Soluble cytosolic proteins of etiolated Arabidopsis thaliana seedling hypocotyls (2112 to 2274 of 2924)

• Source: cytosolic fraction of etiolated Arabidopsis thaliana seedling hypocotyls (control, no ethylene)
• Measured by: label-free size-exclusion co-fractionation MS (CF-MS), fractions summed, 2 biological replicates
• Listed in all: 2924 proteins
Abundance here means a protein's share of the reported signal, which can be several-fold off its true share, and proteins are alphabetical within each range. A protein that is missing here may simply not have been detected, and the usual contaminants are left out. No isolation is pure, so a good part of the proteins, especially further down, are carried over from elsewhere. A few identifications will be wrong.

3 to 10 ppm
Gene	Protein name	Annotated in
AAE7	Acetate/butyrate--CoA ligase AAE7, peroxisomal	peroxisome
AGAL2	Alpha-galactosidase 2	secreted and cell wall
AGD8	Probable ADP-ribosylation factor GTPase-activating protein AGD8	
AGO4	Protein argonaute 4	nucleus and nucleolus
At1g05350	Ubiquitin-like modifier-activating enzyme 5	
At1g07440	Tropinone reductase homolog At1g07440	
At1g10590	At1g10590/F20B24_1	
At1g11930	Pyridoxal phosphate homeostasis protein	
At1g12830	F13K23.8 protein	
At1g15270	Uncharacterized protein At1g15270	
AT1G16850.1		
At1g20760	Uncharacterized protein At1g20760	
At1g21350	At1g21350	
AT1G45201.2		
At1g47970	At1g47970	
At1g56700	Peptidase C15, pyroglutamyl peptidase I-like protein	
At1g73180	Eukaryotic translation initiation factor 2A	
At2g17340	Damage-control phosphatase At2g17340	
At2g19320	At2g19320	
At2g21270	(thale cress) hypothetical protein	
At2g21385	Uncharacterized protein	
At2g40290	Eukaryotic translation initiation factor 2 subunit alpha homolog	
At2g42560	Seed maturation protein	
AT2S1	2S seed storage protein 1	
AT2S3/AT2S2	2S seed storage protein 3	
At3g08943	ARM repeat superfamily protein	
At3g09250	Nuclear transport factor 2 (NTF2) family protein	
At3g10020	Plant/protein	
At3g13060	YTH domain-containing family protein	
At3g19508	LYR motif-containing protein At3g19508	
At3g22850	(thale cress) hypothetical protein	
At3g25290	Cytochrome b561 and DOMON domain-containing protein At3g25290	membrane
At3g25545	AT3g25550/MWL2_17	
At3g55140	Pectate lyase	
At3g55605	At3g55605	
At3g56130	Lipoyl-binding domain-containing protein	
At3g57890	TBCC domain-containing protein 1	
AT4G02120.1		
At4g02360	T14P8.17	
At4g09040	Uncharacterized protein AT4g09040	
AT4G12290.1		
At4g16800	Probable enoyl-CoA hydratase 2, mitochondrial	mitochondrion
At4g17280	Cytochrome b561 and DOMON domain-containing protein At4g17280	membrane
At4g22530	S-adenosyl-L-methionine-dependent methyltransferases superfamily protein	
At4g23500	Pectin lyase-like superfamily protein	
At4g23560	Endoglucanase 20	secreted
At4g27130/At1g54290	Protein translation factor SUI1 homolog 1	
At5g01650	Tautomerase/MIF superfamily protein	
At5g11680	Classical AGP protein	
At5g17610	Uncharacterized protein At5g17610	
At5g38170	(thale cress) hypothetical protein	
At5g47840	Adenylate kinase 2, chloroplastic	plastid and chloroplast
At5g48220	indole-3-glycerol-phosphate synthase	
At5g53895	Uncharacterized protein	
At5g57950	PDZ domain-containing protein	
At5g58030	Trafficking protein particle complex subunit	
At5g63010	Diphthine methyltransferase	
At5g66780	(thale cress) hypothetical protein	
ATG7	Ubiquitin-like modifier-activating enzyme atg7	
ATR2	NADPH--cytochrome P450 reductase 2	endoplasmic reticulum
BPA1	Binding partner of ACD11 1	cytoplasm and membrane
BSD2	Protein BUNDLE SHEATH DEFECTIVE 2, chloroplastic	plastid and chloroplast
BSL3	Serine/threonine-protein phosphatase BSL3	nucleus
CAS	Exportin-2	cytoplasm and nucleus
CBBY	CBBY-like protein	plastid and chloroplast
CERK1	Chitin elicitor receptor kinase 1	cell membrane
ChiC	Class V chitinase	
CHLI2	Magnesium-chelatase subunit ChlI-2, chloroplastic	plastid and chloroplast
CLC2	Clathrin light chain 2	cell membrane and cytoplasmic vesicle membrane
CML12	Calmodulin-like protein 12	
CRK19	Cysteine-rich receptor-like protein kinase 19	membrane
CXE4	Probable carboxylesterase 4, mitochondrial	mitochondrion
CYP40	Peptidyl-prolyl cis-trans isomerase CYP40	cytoplasm
DAPB2	4-hydroxy-tetrahydrodipicolinate reductase 2, chloroplastic	plastid and chloroplast
DIR14	Dirigent protein 14	secreted and extracellular space
DRMH1	Dormancy-associated protein homolog 1	
DSP4	Phosphoglucan phosphatase DSP4, chloroplastic	plastid and chloroplast
EMB86	Alanine--tRNA ligase, chloroplastic/mitochondrial	plastid and chloroplast
EXLB1	Expansin-like B1	secreted
FHIT	Bifunctional bis(5'-adenosyl)-triphosphatase/adenylylsulfatase FHIT	
FIPS5	FIP1[V]-like protein	nucleus
FKBP16-3	Peptidyl-prolyl cis-trans isomerase FKBP16-3, chloroplastic	plastid and chloroplast
FLS3	Flavonol synthase 3	
GLB3	Two-on-two hemoglobin-3	
GSTF3	Glutathione S-transferase F3	cytoplasm and cytosol
GSTU22	Glutathione S-transferase U22	cytoplasm and cytosol
GSTU6	Glutathione S-transferase U6	cytoplasm and cytosol
HDA6	Histone deacetylase 6	nucleus and nucleolus
HEXO2	Beta-hexosaminidase 2	cell membrane
HOP3	Hsp70-Hsp90 organizing protein 3	cytoplasm and nucleus
HSP70-5	Heat shock 70 kDa protein 5	cytoplasm
IBR3	Probable acyl-CoA dehydrogenase IBR3	peroxisome
IPMS1/IPMS2	2-isopropylmalate synthase 1, chloroplastic	plastid and chloroplast
ISPH	4-hydroxy-3-methylbut-2-enyl diphosphate reductase, chloroplastic	plastid and chloroplast
JAL8	Jacalin-related lectin 8	
KAT5	3-ketoacyl-CoA thiolase 5, peroxisomal	peroxisome
LLG1	GPI-anchored protein LLG1	cell membrane
LSM5	Sm-like protein LSM5	cytoplasm and nucleus
LST8-1	Target of rapamycin complex subunit LST8-1	endosome
LTI65	Low-temperature-induced 65 kDa protein	
LTL1	GDSL esterase/lipase LTL1	secreted
MFT	Protein MOTHER of FT and TFL1	cytoplasm
MIA40	Mitochondrial intermembrane space import and assembly protein 40 homolog	mitochondrion and peroxisome
MIF1	Mini zinc finger protein 1	cytoplasm
MLP165	MLP-like protein 165	
MORF2	Multiple organellar RNA editing factor 2, chloroplastic	plastid and chloroplast
MSBP2	Membrane steroid-binding protein 2	cell membrane
NCER2	Neutral ceramidase 2	secreted and endoplasmic reticulum
NRPB3	DNA-directed RNA polymerases II, IV and V subunit 3	nucleus
OVA5	Lysine--tRNA ligase, chloroplastic/mitochondrial	plastid and chloroplast
OVA7	Serine--tRNA ligase, chloroplastic/mitochondrial	plastid and chloroplast
P2	NADP-dependent alkenal double bond reductase P2	
P4H4	Probable prolyl 4-hydroxylase 4	endoplasmic reticulum
PAE3	Pectin acetylesterase 3	secreted and cell wall
PAI1/PAI3	N-(5'-phosphoribosyl)anthranilate isomerase 1, chloroplastic	plastid and chloroplast
PAI2	N-(5'-phosphoribosyl)anthranilate isomerase 2, chloroplastic	plastid and chloroplast
PER12	Peroxidase 12	secreted and vacuole
PER47	Peroxidase 47	secreted
PER52	Peroxidase 52	secreted
petC	Cytochrome b6-f complex iron-sulfur subunit, chloroplastic	plastid and chloroplast
PEX14	Peroxisomal membrane protein PEX14	peroxisome
PEX19-1	Peroxisome biogenesis protein 19-1	cytoplasm and peroxisome
PEX19-2	Peroxisome biogenesis protein 19-2	cytoplasm and peroxisome
PFD6	Prefoldin subunit 6	cytoplasm and nucleus
PKP3	Plastidial pyruvate kinase 3, chloroplastic	plastid and chloroplast
PMAT1	Phenolic glucoside malonyltransferase 1	
PME41	Probable pectinesterase/pectinesterase inhibitor 41	secreted and cell wall
PORB	Protochlorophyllide reductase B, chloroplastic	plastid and chloroplast
PPA4	Soluble inorganic pyrophosphatase 4	cytoplasm
PPX2	Serine/threonine-protein phosphatase PP-X isozyme 2	plastid stroma
PRS3	Ribose-phosphate pyrophosphokinase 3, chloroplastic	plastid and chloroplast
psaC	Photosystem I iron-sulfur center	plastid and chloroplast
PTP1	Protein-tyrosine-phosphatase PTP1	cytoplasm and cytosol
PXMT1	Paraxanthine methyltransferase 1	
RANGAP1	RAN GTPase-activating protein 1	cytoplasm and nucleus
RBP45B	Polyadenylate-binding protein RBP45B	nucleus
RPL1	Large ribosomal subunit protein uL1c	plastid and chloroplast
RPL10C	Large ribosomal subunit protein uL16x	
RPL11	Large ribosomal subunit protein uL11c	plastid and chloroplast
RPL13D	Large ribosomal subunit protein eL13x	
rpl16	Large ribosomal subunit protein uL16c	plastid and chloroplast
RPL21	Large ribosomal subunit protein bL21c	plastid and chloroplast
RPL31A/RPL31C/RPL31B	Large ribosomal subunit protein eL31z	
RPL32B	Large ribosomal subunit protein eL32y	
RPL34C	Large ribosomal subunit protein eL34x	
RPL4	Large ribosomal subunit protein uL4c	plastid and chloroplast
rps18	Small ribosomal subunit protein bS18c	plastid and chloroplast
RPS25B	Small ribosomal subunit protein eS25y	
RPS28C	Small ribosomal subunit protein eS28x	cytoplasm
RPS29A	Small ribosomal subunit protein uS14z/uS14y/uS14x	
RPS6	Small ribosomal subunit protein bS6c	plastid and chloroplast
SAE2	SUMO-activating enzyme subunit 2	nucleus
SAG21	Protein SENESCENCE-ASSOCIATED GENE 21, mitochondrial	mitochondrion
TAA1	L-tryptophan--pyruvate aminotransferase 1	cytoplasm
TBL41	Protein trichome birefringence-like 41	membrane
THO3	THO complex subunit 3	nucleus
UCH3	Ubiquitin carboxyl-terminal hydrolase 3	
UGE2	UDP-glucose 4-epimerase 2	cytoplasm
UGT74E2	UDP-glycosyltransferase 74E2	
UGT76C2	UDP-glycosyltransferase 76C2	
VSR4	Vacuolar-sorting receptor 4	membrane and Golgi
VTE1	Tocopherol cyclase, chloroplastic	plastid and chloroplast
XCP1	Cysteine protease XCP1	vacuole and cell membrane